Danio rerio dao.2 D-amino-acid oxidase, tandem duplicate 2 [A2BGT2]

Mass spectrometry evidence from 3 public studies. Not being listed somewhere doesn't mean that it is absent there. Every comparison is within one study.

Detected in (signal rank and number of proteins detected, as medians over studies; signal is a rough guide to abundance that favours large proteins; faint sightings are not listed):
liver | #1800 of 5200 (1 study)
larva | #3400 of 6000 (1 study)
larval trunk | #3800 of 5700 (1 study)